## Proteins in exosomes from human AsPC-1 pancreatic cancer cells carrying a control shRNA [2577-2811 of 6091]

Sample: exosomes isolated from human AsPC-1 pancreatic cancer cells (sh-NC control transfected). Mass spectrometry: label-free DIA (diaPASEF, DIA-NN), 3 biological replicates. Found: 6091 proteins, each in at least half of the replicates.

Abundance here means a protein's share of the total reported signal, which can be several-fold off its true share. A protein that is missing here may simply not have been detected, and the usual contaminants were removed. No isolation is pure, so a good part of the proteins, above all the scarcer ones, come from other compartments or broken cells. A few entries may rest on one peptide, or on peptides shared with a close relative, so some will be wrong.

Gene name	Protein	Amount (ppm)	Seen in	Annotated in
PELO	Protein pelota homolog	45	3/3	cytoplasm
PIP4K2B	Phosphatidylinositol 5-phosphate 4-kinase type-2 beta	45	3/3	endoplasmic reticulum and cell membrane
OSGEP	tRNA N6-adenosine threonylcarbamoyltransferase	45	3/3	cytoplasm and nucleus
PRKCB	Protein kinase C beta type	45	3/3	cytoplasm and nucleus
COPS7B	COP9 signalosome complex subunit 7b	45	3/3	cytoplasm and nucleus
MYEF2	Myelin expression factor 2	45	3/3	nucleus
ZNF207	BUB3-interacting and GLEBS motif-containing protein ZNF207	45	3/3	nucleus and chromosome
ISYNA1	Inositol-3-phosphate synthase 1	45	3/3	cytoplasm
AQR	RNA helicase aquarius	45	3/3	nucleus and nucleoplasm
RRS1	Ribosome biogenesis regulatory protein homolog	45	3/3	nucleus and nucleolus
MED17	Mediator of RNA polymerase II transcription subunit 17	45	3/3	nucleus
STX11	Syntaxin-11	45	3/3	membrane and Golgi
AGPS	Alkyldihydroxyacetonephosphate synthase, peroxisomal	45	3/3	peroxisome
RASA4	Ras GTPase-activating protein 4	45	3/3	cytoplasm and cytosol
BYSL	Bystin	45	3/3	cytoplasm and nucleus
SLC39A14	Metal cation symporter ZIP14	45	3/3	cell membrane and apical cell membrane
VAC14	Protein VAC14 homolog	45	3/3	endosome membrane and microsome membrane
MARS1	Methionine--tRNA ligase, cytoplasmic	45	3/3	cytoplasm and cytosol
MRE11	Double-strand break repair protein MRE11	45	3/3	nucleus and chromosome
PPP6R3	Serine/threonine-protein phosphatase 6 regulatory subunit 3	45	3/3	cytoplasm and nucleus
SNX4	Sorting nexin-4	45	3/3	early endosome membrane
PRPF39	Pre-mRNA-processing factor 39	45	3/3	nucleus
TBC1D10B	TBC1 domain family member 10B	45	3/3	cytoplasm and cell membrane
TMEM106B	Transmembrane protein 106B	45	3/3	late endosome membrane and lysosome
UCK2	Uridine-cytidine kinase 2	45	3/3	
CHCHD2	Coiled-coil-helix-coiled-coil-helix domain-containing protein 2	45	3/3	nucleus and mitochondrion
ERGIC2	Endoplasmic reticulum-Golgi intermediate compartment protein 2	45	3/3	endoplasmic reticulum and Golgi
UFD1	Ubiquitin recognition factor in ER-associated degradation protein 1	45	3/3	nucleus and cytoplasm
NECTIN1	Nectin-1	45	2/3	cell membrane and cell junction
ACYP1	Acylphosphatase-1	45	3/3	
KIDINS220	Kinase D-interacting substrate of 220 kDa	44	3/3	membrane and late endosome
STX2	Syntaxin-2	44	3/3	membrane
PIN1	Peptidyl-prolyl cis-trans isomerase NIMA-interacting 1	44	3/3	nucleus and cytoplasm
TIMM8A	Mitochondrial import inner membrane translocase subunit Tim8 A	44	3/3	mitochondrion
OSTM1	Osteopetrosis-associated transmembrane protein 1	44	3/3	lysosome
NDUFAF7	Protein arginine methyltransferase NDUFAF7, mitochondrial	44	3/3	mitochondrion
PPP1R21	Protein phosphatase 1 regulatory subunit 21	44	3/3	early endosome
DHX8	ATP-dependent RNA helicase DHX8	44	3/3	nucleus
PCK2	Phosphoenolpyruvate carboxykinase [GTP], mitochondrial	44	3/3	mitochondrion
BPNT1	3'(2'),5'-bisphosphate nucleotidase 1	44	3/3	
PIK3CD	Phosphatidylinositol 4,5-bisphosphate 3-kinase catalytic subunit delta isoform	44	3/3	cytoplasm
CBFB	Core-binding factor subunit beta	44	3/3	nucleus
FOXK1	Forkhead box protein K1	44	3/3	nucleus and cytoplasm
PACS1	Phosphofurin acidic cluster sorting protein 1	44	3/3	Golgi
PTMS	Parathymosin	44	3/3	
BCAT1	Branched-chain-amino-acid aminotransferase, cytosolic	44	3/3	cytoplasm
PLEKHG2	Pleckstrin homology domain-containing family G member 2	44	3/3	
SLC4A2	Anion exchange protein 2	44	3/3	apical cell membrane and basolateral cell membrane
FKBP3	Peptidyl-prolyl cis-trans isomerase FKBP3	44	3/3	nucleus
UBAP1	Ubiquitin-associated protein 1	44	3/3	cytoplasm and cytosol
AGAP3	Arf-GAP with GTPase, ANK repeat and PH domain-containing protein 3	44	3/3	cytoplasm
VPS18	Vacuolar protein sorting-associated protein 18 homolog	44	3/3	late endosome membrane and lysosome
DHCR24	Delta(24)-sterol reductase	44	3/3	endoplasmic reticulum and Golgi
RBM28	RNA-binding protein 28	44	3/3	nucleus and nucleolus
OGA	Protein O-GlcNAcase	44	3/3	nucleus and cytoplasm
COL1A2	Collagen alpha-2(I) chain	44	3/3	secreted and extracellular space
LIMA1	LIM domain and actin-binding protein 1	44	3/3	cytoplasm and cell junction
DSP	Desmoplakin	44	3/3	cell junction and desmosome
LRRC8C	Volume-regulated anion channel subunit LRRC8C	44	3/3	cell membrane and endoplasmic reticulum
DDX20	Probable ATP-dependent RNA helicase DDX20	44	3/3	cytoplasm and nucleus
FAM120A	Constitutive coactivator of PPAR-gamma-like protein 1	44	3/3	cytoplasm and cell membrane
DOCK5	Dedicator of cytokinesis protein 5	44	3/3	cytoplasm and cell membrane
PLBD2	Putative phospholipase B-like 2	44	3/3	lysosome
WDR13	WD repeat-containing protein 13	44	3/3	nucleus
SYNJ1	Synaptojanin-1	44	3/3	cytoplasm and perinuclear region
CIB1	Calcium and integrin-binding protein 1	44	3/3	membrane and cell membrane
SLAMF7	SLAM family member 7	44	3/3	membrane
RER1	Protein RER1	44	3/3	Golgi
NCBP1	Nuclear cap-binding protein subunit 1	44	3/3	nucleus and cytoplasm
DPP8	Dipeptidyl peptidase 8	44	3/3	cytoplasm
HAVCR2	Hepatitis A virus cellular receptor 2	44	3/3	cell membrane and cell junction
ARHGEF10L	Rho guanine nucleotide exchange factor 10-like protein	43	3/3	cytoplasm
NLN	Neurolysin, mitochondrial	43	3/3	mitochondrion and cytoplasm
CFH	Complement factor H	43	3/3	secreted
SUCLG1	Succinate--CoA ligase [ADP/GDP-forming] subunit alpha, mitochondrial	43	3/3	mitochondrion
STAT3	Signal transducer and activator of transcription 3	43	3/3	cytoplasm and nucleus
CD99L2	CD99 antigen-like protein 2	43	3/3	cell membrane and cell junction
DDX41	Probable ATP-dependent RNA helicase DDX41	43	3/3	nucleus and cytoplasm
SPAST	Spastin	43	3/3	membrane and endoplasmic reticulum
MTA1	Metastasis-associated protein MTA1	43	3/3	nucleus and cytoplasm
CNOT1	CCR4-NOT transcription complex subunit 1	43	3/3	cytoplasm and p-body
ADH1C	Alcohol dehydrogenase 1C	43	3/3	cytoplasm
PPIF	Peptidyl-prolyl cis-trans isomerase F, mitochondrial	43	3/3	mitochondrion
RENBP	N-acylglucosamine 2-epimerase	43	3/3	
NOP16	Nucleolar protein 16	43	3/3	nucleus and nucleolus
SASH3	SAM and SH3 domain-containing protein 3	43	3/3	
ABCA1	Phospholipid-transporting ATPase ABCA1	43	3/3	cell membrane and endosome
HBS1L	HBS1-like protein	43	3/3	cytoplasm
PRORSD1P	Putative prolyl-tRNA synthetase associated domain-containing protein 1	43	3/3	
PNPT1	Polyribonucleotide nucleotidyltransferase 1, mitochondrial	43	3/3	cytoplasm and mitochondrion
CCL2	C-C motif chemokine 2	43	3/3	secreted
AATF	Protein AATF	43	3/3	nucleus and nucleolus
SESTD1	SEC14 domain and spectrin repeat-containing protein 1	43	3/3	
PSMD9	26S proteasome non-ATPase regulatory subunit 9	43	3/3	
MAP3K20	Mitogen-activated protein kinase kinase kinase 20	43	3/3	cytoplasm and nucleus
GLUL	Glutamine synthetase	43	3/3	cytoplasm and cytosol
PTTG1IP	Pituitary tumor-transforming gene 1 protein-interacting protein	43	3/3	membrane and cytoplasm
SLIRP	SRA stem-loop-interacting RNA-binding protein, mitochondrial	43	3/3	mitochondrion and nucleus
ACSS2	Acetyl-coenzyme A synthetase, cytoplasmic	43	3/3	cytoplasm and cytosol
PFKM	ATP-dependent 6-phosphofructokinase, muscle type	43	3/3	cytoplasm
PIANP	PILR alpha-associated neural protein	43	3/3	membrane
ARFGAP2	ADP-ribosylation factor GTPase-activating protein 2	43	3/3	cytoplasm and Golgi
FNBP1	Formin-binding protein 1	43	3/3	cytoplasm and cytoskeleton
CHP1	Calcineurin B homologous protein 1	43	3/3	nucleus and cytoplasm
THUMPD3	tRNA (guanine(6)-N(2))-methyltransferase THUMP3	43	3/3	cytoplasm
TCEA1	Transcription elongation factor A protein 1	43	3/3	nucleus
ERAP1	Endoplasmic reticulum aminopeptidase 1	43	3/3	endoplasmic reticulum
FUCA1	Tissue alpha-L-fucosidase	43	3/3	lysosome
TMEM258	Dolichyl-diphosphooligosaccharide--protein glycosyltransferase subunit TMEM258	43	3/3	membrane and endoplasmic reticulum
BIN1	Myc box-dependent-interacting protein 1	43	3/3	nucleus and cytoplasm
NAF1	H/ACA ribonucleoprotein complex non-core subunit NAF1	42	3/3	cytoplasm and nucleus
TSPYL5	Testis-specific Y-encoded-like protein 5	42	3/3	
UPF2	Regulator of nonsense transcripts 2	42	3/3	cytoplasm and perinuclear region
CLASP1	CLIP-associating protein 1	42	3/3	cytoplasm and cytoskeleton
CETN2	Centrin-2	42	3/3	cytoplasm and cytoskeleton
NIFK	MKI67 FHA domain-interacting nucleolar phosphoprotein	42	3/3	nucleus and nucleolus
ALOX5AP	Arachidonate 5-lipoxygenase-activating protein	42	3/3	nucleus and endoplasmic reticulum
WDFY4	WD repeat- and FYVE domain-containing protein 4	42	3/3	early endosome and endoplasmic reticulum
TMEM43	Transmembrane protein 43	42	3/3	endoplasmic reticulum and nucleus
TJP2	Tight junction protein 2	42	3/3	cell junction and adherens junction
TMED2	Transmembrane emp24 domain-containing protein 2	42	3/3	cytoplasmic vesicle membrane and cytoplasmic vesicle
CYB5A	Cytochrome b5	42	3/3	endoplasmic reticulum and microsome membrane
PIK3C3	Phosphatidylinositol 3-kinase catalytic subunit type 3	42	3/3	midbody and late endosome
GSTM4	Glutathione S-transferase Mu 4	42	3/3	cytoplasm
S100P	Protein S100-P	42	3/3	nucleus and cytoplasm
RWDD1	RWD domain-containing protein 1	42	3/3	
TSC22D4	TSC22 domain family protein 4	42	3/3	nucleus and cytoplasm
IFIT2	Interferon-induced protein with tetratricopeptide repeats 2	42	3/3	cytoplasm and endoplasmic reticulum
SIPA1	Signal-induced proliferation-associated protein 1	42	3/3	nucleus and cytoplasm
CTSW	Cathepsin W	42	3/3	endoplasmic reticulum
CNTN1	Contactin-1	42	3/3	cell membrane
RAB34	Ras-related protein Rab-34	42	3/3	cytoplasm and Golgi
SCRIB	Protein scribble homolog	42	3/3	cell membrane and cell junction
CAVIN1	Caveolae-associated protein 1	42	3/3	membrane and caveola
GRWD1	Glutamate-rich WD repeat-containing protein 1	42	3/3	nucleus and nucleolus
GNE	Bifunctional UDP-N-acetylglucosamine 2-epimerase/N-acetylmannosamine kinase	42	3/3	cytoplasm and cytosol
NUP62	Nuclear pore glycoprotein p62	42	3/3	nucleus and nuclear pore complex
MFSD10	Major facilitator superfamily domain-containing protein 10	42	3/3	nucleus and cell membrane
MAP1LC3B2	Microtubule-associated protein 1 light chain 3 beta 2	42	3/3	cytoplasmic vesicle and autophagosome membrane
RMDN3	Regulator of microtubule dynamics protein 3	42	3/3	mitochondrion and cytoplasm
COPE	Coatomer subunit epsilon	42	3/3	cytoplasm and Golgi
RBBP5	Retinoblastoma-binding protein 5	42	3/3	nucleus
NCOA5	Nuclear receptor coactivator 5	42	3/3	nucleus
TXNDC15	Thioredoxin domain-containing protein 15	42	3/3	cell projection and cilium membrane
ACAA2	3-ketoacyl-CoA thiolase, mitochondrial	42	3/3	mitochondrion
GAMT	Guanidinoacetate N-methyltransferase	42	3/3	
ARG1	Arginase-1	42	3/3	cytoplasm and cytoplasmic granule
SFXN1	Sideroflexin-1	42	3/3	mitochondrion
EEA1	Early endosome antigen 1	42	3/3	cytoplasm and early endosome membrane
EPS15L1	Epidermal growth factor receptor substrate 15-like 1	42	3/3	cell membrane and nucleus
UBE2Q1	Ubiquitin-conjugating enzyme E2 Q1	42	3/3	nucleus and cell projection
KIF3B	Kinesin-like protein KIF3B	42	3/3	cytoplasm and cytoskeleton
STAMBP	STAM-binding protein	41	3/3	nucleus and membrane
PSMB10	Proteasome subunit beta type-10	41	3/3	cytoplasm and nucleus
SORD	Sorbitol dehydrogenase	41	3/3	mitochondrion and cell projection
RCOR1	REST corepressor 1	41	3/3	nucleus
RPE	Ribulose-phosphate 3-epimerase	41	3/3	
AKT1	RAC-alpha serine/threonine-protein kinase	41	3/3	cytoplasm and nucleus
UBL5	Ubiquitin-like protein 5	41	3/3	cytoplasm and nucleus
KDM3B	Lysine-specific demethylase 3B	41	3/3	nucleus
DDX52	Probable ATP-dependent RNA helicase DDX52	41	3/3	nucleus and nucleolus
PPL	Periplakin	41	2/3	cell junction and desmosome
ATOX1	Copper transport protein ATOX1	41	3/3	
AGFG1	Arf-GAP domain and FG repeat-containing protein 1	41	3/3	nucleus and cytoplasmic vesicle
COL6A3	Collagen alpha-3(VI) chain	41	3/3	secreted and extracellular space
IDH3G	Isocitrate dehydrogenase [NAD] subunit gamma, mitochondrial	41	3/3	mitochondrion
DAD1	Dolichyl-diphosphooligosaccharide--protein glycosyltransferase subunit DAD1	41	3/3	endoplasmic reticulum
LEO1	RNA polymerase-associated protein LEO1	41	3/3	nucleus
NENF	Neudesin	41	3/3	secreted and extracellular space
SLC7A1	High affinity cationic amino acid transporter 1	41	3/3	cell membrane
AFM	Afamin	41	3/3	secreted
CD59	CD59 glycoprotein	41	3/3	cell membrane and secreted
ARFGEF2	Brefeldin A-inhibited guanine nucleotide-exchange protein 2	41	3/3	cytoplasm and membrane
GSTA1	Glutathione S-transferase A1	41	3/3	cytoplasm
SPART	Spartin	41	3/3	cytoplasm and midbody
SAFB2	Scaffold attachment factor B2	41	3/3	cytoplasm and nucleus
TAP2	ABC-type antigen peptide transporter	41	3/3	
VPS35L	VPS35 endosomal protein-sorting factor-like	41	3/3	membrane and endosome
PHLDA1	Pleckstrin homology-like domain family A member 1	41	3/3	cytoplasm and cytoplasmic vesicle
DGKZ	Diacylglycerol kinase zeta	41	3/3	nucleus and cytoplasm
CRABP1	Cellular retinoic acid-binding protein 1	41	3/3	cytoplasm
WDR35	WD repeat-containing protein 35	41	3/3	cytoplasm and cytoskeleton
EXOSC10	Exosome complex component 10	41	3/3	cytoplasm and nucleus
TMX3	Protein disulfide-isomerase TMX3	41	3/3	endoplasmic reticulum
GLRX	Glutaredoxin-1	41	3/3	cytoplasm
SAP30BP	SAP30-binding protein	41	3/3	nucleus
SCCPDH	Saccharopine dehydrogenase-like oxidoreductase	41	3/3	
LAMTOR5	Ragulator complex protein LAMTOR5	41	3/3	lysosome and cytoplasm
BAZ1A	Bromodomain adjacent to zinc finger domain protein 1A	41	3/3	nucleus
CIT	Citron Rho-interacting kinase	41	3/3	cytoplasm
SEC24A	Protein transport protein Sec24A	41	3/3	cytoplasmic vesicle and copii-coated vesicle membrane
TRIP10	Cdc42-interacting protein 4	41	3/3	cytoplasm and cytoskeleton
MYD88	Myeloid differentiation primary response protein MyD88	41	3/3	cytoplasm and nucleus
MAN1A1	Mannosyl-oligosaccharide 1,2-alpha-mannosidase IA	41	3/3	Golgi
MSR1	Macrophage scavenger receptor types I and II	41	3/3	membrane
PUM1	Pumilio homolog 1	41	3/3	cytoplasm and p-body
CCNY	Cyclin-Y	41	3/3	cell membrane and nucleus
ATP5PF	ATP synthase peripheral stalk subunit F6, mitochondrial	41	3/3	mitochondrion
NXF1	Nuclear RNA export factor 1	41	3/3	nucleus and nucleoplasm
RPP30	Ribonuclease P protein subunit p30	41	3/3	nucleus and nucleolus
ERCC3	General transcription and DNA repair factor IIH helicase/translocase subunit XPB	41	3/3	nucleus
PPP4C	Serine/threonine-protein phosphatase 4 catalytic subunit	41	3/3	cytoplasm and nucleus
STAP1	Signal-transducing adaptor protein 1	41	3/3	nucleus and cytoplasm
ATG4B	Cysteine protease ATG4B	41	3/3	cytoplasm and cytosol
UBL3	Ubiquitin-like protein 3	40	3/3	cell membrane
TAX1BP1	Tax1-binding protein 1	40	3/3	cytoplasm and mitochondrion
UBA5	Ubiquitin-like modifier-activating enzyme 5	40	3/3	cytoplasm and nucleus
ALDH3B1	Aldehyde dehydrogenase family 3 member B1	40	3/3	cell membrane
SEC24D	Protein transport protein Sec24D	40	3/3	cytoplasmic vesicle and copii-coated vesicle membrane
TSC2	Tuberin	40	3/3	lysosome and cytoplasm
SERINC1	Serine incorporator 1	40	3/3	endoplasmic reticulum
VAV3	Guanine nucleotide exchange factor VAV3	40	3/3	
CUL1	Cullin-1	40	3/3	
OAS3	2'-5'-oligoadenylate synthase 3	40	3/3	cytoplasm and nucleus
TATDN1	Deoxyribonuclease TATDN1	40	3/3	nucleus
SLC30A7	Zinc transporter 7	40	3/3	Golgi and cytoplasmic vesicle
CIP2A	Protein CIP2A	40	3/3	cytoplasm and chromosome
DPF2	Zinc finger protein ubi-d4	40	3/3	nucleus and cytoplasm
PPIP5K2	Inositol hexakisphosphate and diphosphoinositol-pentakisphosphate kinase 2	40	3/3	cytoplasm and cytosol
PTPA	Serine/threonine-protein phosphatase 2A activator	40	3/3	cytoplasm and nucleus
RFC2	Replication factor C subunit 2	40	3/3	nucleus
PLAU	Urokinase-type plasminogen activator	40	3/3	secreted
ANKRD17	Ankyrin repeat domain-containing protein 17	40	3/3	cytoplasm and nucleus
DHFR	Dihydrofolate reductase	40	3/3	mitochondrion and cytoplasm
RPS29	Small ribosomal subunit protein uS14	40	3/3	cytoplasm and cytosol
OGN	Mimecan	40	3/3	secreted and extracellular space
PIP5K1A	Phosphatidylinositol 4-phosphate 5-kinase type-1 alpha	40	3/3	cell membrane and cytoplasm
NAE1	NEDD8-activating enzyme E1 regulatory subunit	40	3/3	cell membrane
STXBP5	Syntaxin-binding protein 5	40	3/3	cytoplasm and cell membrane
NOL11	Nucleolar protein 11	40	3/3	nucleus and nucleolus
MRAS	Ras-related protein M-Ras	40	3/3	cell membrane
KDSR	3-ketodihydrosphingosine reductase	40	3/3	endoplasmic reticulum
SMARCE1	SWI/SNF-related matrix-associated actin-dependent regulator of chromatin subfamily E member 1	40	3/3	nucleus
SEC22B	Vesicle-trafficking protein SEC22b	40	3/3	endoplasmic reticulum and Golgi
RAB3GAP2	Rab3 GTPase-activating protein non-catalytic subunit	40	3/3	cytoplasm and endoplasmic reticulum